**Pofut1, GDP-fucose protein O-fucosyltransferase 1 in Mus musculus [Q91ZW2]**

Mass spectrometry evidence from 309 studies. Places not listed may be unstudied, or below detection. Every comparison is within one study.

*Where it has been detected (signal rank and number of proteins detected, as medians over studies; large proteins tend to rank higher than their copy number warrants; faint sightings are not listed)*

  MIN6 cells — rank 1100 of 8300 (1 study)
  lymph node fibroblastic reticular cells — rank 740 of 2800 (1 study)
  pericytes — rank 1000 of 5000 (1 study)
  C2C12 cells — rank 1300 of 7200 (1 study)
  calvarial osteoblasts — rank 1200 of 4800 (1 study)
  γδT17 cells — rank 1400 of 6100 (1 study)
  cortico-hippocampal neurons — rank 1200 of 3800 (1 study)
  Y1 cells — rank 1200 of 3400 (1 study)
  subcutaneous adipose tissue — rank 1900 of 8700 (1 study)
  visceral adipose tissue — rank 1900 of 8700 (1 study)
  epididymal white adipose tissue — rank 1600 of 6200 (3 studies, 1200 to 2700)
  large intestine — rank 1800 of 7300 (1 study)
  Hoxb8 progenitor cells — rank 1500 of 4800 (1 study)
  liver sinusoidal endothelial cells — rank 1800 of 6500 (1 study)
  gonadal adipose tissue — rank 1800 of 6400 (1 study)
  colon epithelium (Mus musculus with Citrobacter rodentium) — rank 1900 of 6300 (1 study)
  GT1-7 cells — rank 1400 of 3700 (1 study)
  ovary — rank 2000 of 6900 (2 studies, 950 to 3000)
  late 1-cell embryo — rank 1800 of 5200 (2 studies, 1400 to 2200)
  BMA3.1A7 cells — rank 1800 of 5500 (1 study)
  bEnd.3 cells — rank 1900 of 5300 (2 studies, 1700 to 2000)
  fibroblasts — rank 2100 of 6400 (2 studies, 1700 to 2400)
  thoracic aorta — rank 2400 of 7900 (1 study)
  immortalized bone marrow-derived macrophages — rank 2000 of 5700 (2 studies, 1500 to 2500)
  gonadal white adipocytes — rank 2400 of 7600 (1 study)
  podocytes — rank 2000 of 5500 (2 studies, 1700 to 2300)
  liver endothelial cells — rank 1800 of 4100 (1 study)
  NIH-3T3 cells — rank 2000 of 4900 (7 studies, 110 to 4000)
  small cell lung cancer cells — rank 2200 of 5700 (1 study)
  aorta — rank 1900 of 4600 (2 studies, 1100 to 2800)
  Hepa 1-6 cells — rank 2200 of 6100 (2 studies, 1500 to 3000)
  hepatoma cells — rank 2700 of 8600 (1 study)
  small intestine — rank 2200 of 6000 (2 studies, 1400 to 3100)
  intestinal epithelial cells — rank 2500 of 7300 (1 study)
  subcutaneous white adipose tissue — rank 2300 of 6100 (3 studies, 2100 to 3400)
  macrophages — rank 2200 of 5500 (2 studies, 1900 to 2400)
  primary myoblasts — rank 2100 of 5000 (2 studies, 1900 to 2300)
  kidney medullary cells — rank 1900 of 4200 (1 study)
  spinal cord macrophages — rank 2700 of 8400 (1 study)
  J774A.1 cells — rank 2300 of 5900 (1 study)
  bone marrow — rank 2600 of 7600 (2 studies, 1100 to 4100)
  embryonic fibroblasts — rank 2400 of 6400 (20 studies, middle half 1800 to 2800)
  cultured microglia — rank 2500 of 7000 (1 study)
  cancer-associated fibroblasts — rank 2300 of 5500 (1 study)
  intestinal organoids — rank 2200 of 5300 (2 studies, 2000 to 2500)
  pancreatic cancer cells — rank 2600 of 7100 (1 study)
  Pfa1 cells — rank 2000 of 4100 (1 study)
  glomerular endothelial cells — rank 2000 of 4000 (1 study)
  immortalized macrophages — rank 2200 of 4900 (1 study)
  Hoxb8-derived neutrophils — rank 2000 of 3900 (1 study)
  neural progenitor cells — rank 2600 of 6300 (1 study)
  glomeruli — rank 3200 of 9700 (1 study)
  granulosa cells — rank 1800 of 3200 (1 study)
  B cells — rank 2700 of 6800 (2 studies, 1700 to 3700)
  blood progenitor cells — rank 3000 of 8300 (1 study)
  bone marrow inflammatory monocytes — rank 2700 of 6700 (1 study)
  peritoneal macrophages — rank 2700 of 6800 (1 study)
  liver-recruited macrophages — rank 2300 of 4600 (1 study)
  mIMCD-3 cells — rank 2400 of 5100 (2 studies, 2200 to 2500)
  mesangial cells — rank 2000 of 3500 (1 study)
  spleen — rank 3000 of 7800 (8 studies, middle half 2500 to 3300)
  Ba/F3 cells — rank 2400 of 4900 (3 studies, 1900 to 2700)
  KP-1 cells — rank 2100 of 3600 (1 study)
  BV-2 cells — rank 2700 of 6200 (3 studies, 2700 to 3500)
  3T3-L1 adipocytes — rank 1900 of 3000 (1 study)
  IMG microglial cells — rank 3100 of 7700 (2 studies, 3000 to 3100)
  forepaw — rank 2000 of 3500 (1 study)
  lung tumor — rank 2600 of 5500 (1 study)
  cardiac outflow tract — rank 2800 of 6200 (1 study)
  AML cells — rank 2600 of 5600 (1 study)
  C2C12 myotubes — rank 2600 of 5300 (2 studies, 2400 to 2700)
  round spermatids — rank 2800 of 6100 (2 studies, 690 to 4900)
  spleen T cells — rank 2100 of 3300 (1 study)
  lung — rank 2800 of 6300 (11 studies, middle half 2200 to 3300)
  neural stem cells — rank 2900 of 6500 (2 studies, 1800 to 4000)
  reprogrammed hepatocytes — rank 2200 of 3800 (1 study)
  activated B cells — rank 3200 of 7800 (2 studies, 3100 to 3200)
  testis — rank 3300 of 8400 (3 studies, 2900 to 5200)
  retinal progenitor cells — rank 2500 of 4700 (1 study)
  lung fibroblasts — rank 3100 of 7100 (1 study)
  retina — rank 3000 of 6700 (4 studies, 2600 to 5400)
  brain endothelial cells — rank 2600 of 4900 (4 studies, 2000 to 3400)
  lineage-negative bone marrow cells — rank 2300 of 4000 (1 study)
  somites — rank 3200 of 7500 (1 study)
  adipose tissue — rank 3000 of 6500 (1 study)
  cortical cultures (Mus musculus with Human alphaherpesvirus 1) — rank 2400 of 4100 (1 study)
  muscle stem cells — rank 2800 of 5900 (2 studies, 2800 to 2900)
  distal colon — rank 2900 of 6000 (1 study)
  colon — rank 3400 of 8200 (4 studies, 2400 to 4000)
  dorsal root ganglion — rank 3300 of 7900 (3 studies, 2200 to 3400)
  proximal colon — rank 2900 of 5900 (1 study)
  stomach — rank 3300 of 7700 (3 studies, 2200 to 3600)
  bone marrow neutrophils — rank 2500 of 4200 (1 study)
  pancreatic epithelial cells — rank 2800 of 5400 (1 study)
  embryonic cerebral cortex — rank 3000 of 6200 (2 studies, 2500 to 3500)
  anterior presomitic mesoderm — rank 3300 of 7500 (1 study)
  pancreatic islets — rank 3300 of 7200 (4 studies, 2800 to 3500)
  lung neutrophils — rank 2500 of 4200 (1 study)
  Th2 cells — rank 3300 of 7200 (2 studies, 2700 to 3800)
  ileum — rank 3000 of 6100 (1 study)
  colon (Mus musculus with Citrobacter rodentium) — rank 2700 of 4700 (1 study)
  CGR8 cells — rank 3000 of 6000 (1 study)
  cortical cultures — rank 2500 of 4200 (1 study)
  tenocytes — rank 3100 of 6200 (1 study)
  bone marrow-derived macrophages — rank 3100 of 6200 (7 studies, 1900 to 3900)
  kidney glomerulus — rank 3700 of 8800 (1 study)
  small intestine epithelium — rank 2800 of 4900 (1 study)
  LM3 cells — rank 3000 of 5800 (1 study)
  brown adipose tissue — rank 3100 of 6000 (5 studies, 2600 to 4200)
  microglia — rank 3100 of 6000 (7 studies, 1700 to 5600)
  sperm — rank 2800 of 4700 (2 studies, 2500 to 3100)
  right atrium — rank 3000 of 5500 (2 studies, 2300 to 3700)
  embryonic stem cells — rank 3400 of 7200 (7 studies, 2800 to 3900)
  left atrium — rank 3000 of 5300 (2 studies, 2200 to 3700)
  posterior presomitic mesoderm — rank 3500 of 7400 (1 study)
  colon epithelial cells — rank 3100 of 5800 (4 studies, 2000 to 3600)
  sciatic nerve — rank 3400 of 6700 (4 studies, 2000 to 4300)
  paw skin — rank 3400 of 6900 (2 studies, 2900 to 4000)
  Neuro-2a cells — rank 3500 of 7200 (2 studies, 2900 to 4100)
  heart — rank 3200 of 6000 (5 studies, 2800 to 3700)
  neocortex — rank 3000 of 5100 (1 study)
  CD4+ T cells — rank 3500 of 7100 (7 studies, 2100 to 4600)
  spinal cord neural stem cells — rank 3100 of 5400 (1 study)
  activated splenocytes — rank 3000 of 5000 (1 study)
  preosteoclasts — rank 3100 of 5600 (1 study)
  hematopoietic progenitor cells — rank 3400 of 6600 (1 study)
  cardiomyocytes — rank 3200 of 5800 (2 studies, 2400 to 4000)
  neural retina — rank 3300 of 6200 (2 studies, 3000 to 3700)
  head — rank 3200 of 5800 (1 study)
  splenic red pulp macrophages — rank 3400 of 6400 (1 study)
  pancreas — rank 3700 of 7400 (2 studies, 3300 to 4100)
  kidney — rank 3500 of 6800 (9 studies, middle half 3200 to 4400)
  cytotoxic T cells — rank 3500 of 6700 (4 studies, 3300 to 3700)
  brain — rank 3700 of 7400 (3 studies, 3000 to 5400)
  RAW264.7 cells — rank 3100 of 5300 (3 studies, 3000 to 3200)
  skeletal muscle — rank 3500 of 6500 (3 studies, 3000 to 4000)
  skin fibroblasts — rank 3200 of 5400 (1 study)
  blood myeloid cells — rank 3400 of 6000 (1 study)
  spermatocytes — rank 3600 of 7000 (1 study)
  CLU177 cells — rank 2800 of 4100 (1 study)
  N9 microglia — rank 3500 of 6300 (1 study)
  embryo head — rank 3800 of 7400 (1 study)
  spinal cord stem cell cultures — rank 3100 of 4900 (1 study)
  CD8+ T cells — rank 3700 of 6900 (8 studies, middle half 3400 to 4100)
  cortical astrocytes — rank 3700 of 6500 (1 study)
  bone marrow monocytes — rank 3000 of 4200 (1 study)
  spermatogonia — rank 3900 of 7300 (1 study)
  ML-1 cells — rank 3900 of 7000 (1 study)
  lung adenocarcinoma cells — rank 3500 of 5500 (1 study)
  spleen B cells — rank 3600 of 5900 (2 studies, 3300 to 3900)
  liver — rank 3700 of 6200 (23 studies, middle half 2900 to 4100)
  cortical neurons — rank 3400 of 5400 (3 studies, 3300 to 4600)
  thymus — rank 4200 of 7900 (2 studies, 3800 to 4500)
  T cells — rank 3900 of 6800 (2 studies, 3100 to 4600)
  LLC cells — rank 3500 of 5500 (1 study)
  forearm bone — rank 3800 of 6400 (1 study)
  E0771 cells — rank 3700 of 6000 (1 study)
  cerebellum — rank 3900 of 6500 (2 studies, 3600 to 4300)
  astrocytes — rank 4000 of 6800 (2 studies, 3400 to 4600)
  femur — rank 3900 of 6200 (1 study)
  MutuDC cells — rank 4000 of 6400 (1 study)
  intestine — rank 4400 of 7800 (2 studies, 4300 to 4500)
  nucleus accumbens — rank 3700 of 5400 (1 study)
  neuroblastoma tumor — rank 4600 of 8200 (2 studies, 3600 to 5600)
  cortex — rank 4200 of 6700 (1 study)
  mast cells — rank 4200 of 6600 (1 study)
  hippocampus — rank 4500 of 7300 (5 studies, 3800 to 5600)
  embryo — rank 4000 of 5700 (1 study)
  glomerulus — rank 4200 of 6300 (3 studies, 3100 to 4600)
  cerebral cortex — rank 4400 of 7000 (3 studies, 4300 to 4500)
  pelvis — rank 4200 of 6100 (1 study)
  lymph node T cells — rank 4600 of 7000 (1 study)
  thalamus — rank 5300 of 8800 (1 study)
  hippocampal neurons — rank 5100 of 8000 (1 study)

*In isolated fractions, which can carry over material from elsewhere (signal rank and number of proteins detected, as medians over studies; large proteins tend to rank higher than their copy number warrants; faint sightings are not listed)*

  mesothelial cells, membranes — rank 490 of 6000 (1 study)
  small intestinal epithelial cells, membranes — rank 820 of 6400 (1 study)
  J774 macrophages, light membranes — rank 660 of 3100 (1 study)
  bone marrow, membranes — rank 1300 of 8500 (1 study)
  embryonic fibroblasts, membranes — rank 920 of 3700 (1 study)
  C2C12 cells, cytoplasm — rank 1300 of 6900 (1 study)
  brain microvessels, microvascular fragments — rank 1900 of 9100 (1 study)

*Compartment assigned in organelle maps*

  endoplasmic reticulum — cortical neurons, kidney, liver
  endoplasmic reticulum and golgi apparatus — E14TG2a cells

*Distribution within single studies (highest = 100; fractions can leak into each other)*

  lung 100, kidney 84, spleen 54, thymus 44
  late 1-cell embryo 100, blastocyst 30, MII oocytes 4
  BV-2 cells 100, cultured microglia 96, microglia 39
  bone marrow 100, spleen 87, small intestine 86, large intestine 68, down to brain 29
  fractions of 4T1 cells: motile vesicles 100, blebbisomes 12, 2800 g pellet 10, large extracellular vesicles 5, down to small extracellular vesicles 2

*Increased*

  obese vs lean mice, ultracentrifugation-isolated AdEVs, in adipocyte-derived extracellular vesicles from epididymal white adipose tissue of male C57BL/6J mice, isolated by ultracentrifugation: 1.7× (n=4)
  CYLD-deficient vs wild-type, day 3 of reprogramming, in mouse embryonic fibroblasts and early iPSC colonies during reprogramming with Yamanaka factors: 1.5× (n=3)
  120 h vs 0 h, in mouse embryonic stem cell-derived gastruloids: 1.5× (n=3)
  late 1-cell embryo vs MII oocyte, in mouse oocytes and preimplantation embryos: 23× (n=3)
  DEN-induced tumor vs saline-treated liver, in mitochondria isolated from liver of adult C3H/HeJ mice: 2.4× (n=8)
  DEN-induced tumor vs nontumor tissue of DEN-treated mice, in mitochondria isolated from liver of adult C3H/HeJ mice: 2.4× (n=9)
  hepatocyte-specific HyD-LIR-Venus expression (Alb-Cre) vs HyD-LIR flox/flox control without Cre, in livers of 5-week-old HyD-LIR flox/flox mice: 2.6×
  hepatocyte-specific Atg7 knockout vs control, in cytoplasmic fraction of livers from 3-month-old C57BL/6 mice: 4.9×
  hepatocyte Atg7 knockout with p62 S351A vs control, in cytoplasmic fraction of livers from 3-month-old C57BL/6 mice: 3×
  hepatocyte Atg7 knockout with p62 T352A vs control, in cytoplasmic fraction of livers from 3-month-old C57BL/6 mice: 2.1×
  smooth muscle-specific LRP1 knockout vs wild type, in superior mesenteric artery of 14-week-old mice: 1.6× (n=4)

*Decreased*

  anti-CD40 (40 h) vs naive, in B cells purified from lymph nodes of adult C57BL/6 mice: 1.6× (n=3)
  4 weeks vs 1 week of age, in brain of C57BL/6J mice: 1.6× (n=9)
  day 3 vs day 0 of reprogramming, CYLD-deficient, in mouse embryonic fibroblasts and early iPSC colonies during reprogramming with Yamanaka factors: 1.7× (n=3)
  CHIR99021 only (PD0325901 withdrawn) for 3 days vs 2iL, in mouse E14Tg2a embryonic stem cells: quantified only in 2iL control (n=3)
  48 h vs 0 h, in mouse embryonic stem cell-derived gastruloids: 1.8× (n=3)
  Pam3CSK4 priming then transfected Kdo2-lipid A vs untreated, in immortalized bone-marrow-derived macrophages from mice: quantified only in Untreated (n=3)
  30% caloric restriction vs ad libitum feeding, both with vehicle, in kidney of adult male C57Bl6 mice: quantified only in ad libitum (n=5)
  4 weeks vs 1 week of age, in kidney of C57BL/6J mice: 1.8× (n=10)
  Slc33a1 knockout with empty vector vs Slc33a1 cDNA add-back, in Slc33a1 knockout KPK mouse lung cancer cells: 1.5× (n=3)
  4 weeks vs 1 week of age, in liver of C57BL/6J mice: 1.6× (n=10)
  p62 T352A knock-in vs p62 wild type, both with hepatocyte Atg7 knockout, in cytoplasmic fraction of livers from 3-month-old C57BL/6 mice: 2.4×
  E15.5 vs E14, in neocortex lysate of CD-1 mice: 1.7× (n=3)
  postnatal day 10 vs day 5, in oocytes isolated from mouse ovaries: 1.8× (n=6)

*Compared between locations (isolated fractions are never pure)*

  MoVes vs small EVs, in extracellular vesicles from mouse 4T1 breast cancer cells: 60× higher (n=3)
  MoVes vs large EVs, in extracellular vesicles from mouse 4T1 breast cancer cells: 19× higher (n=3)
  isolated brain endothelial cells vs full brain tissue, in Mus musculus: 13× higher (n=4)
  dorsal spinal cord vs dorsal root ganglia, in Mus musculus: 1.6× lower (n=6)
  lung vs liver, ZT7, in Mus musculus nuclear extract: 6× higher (n=3)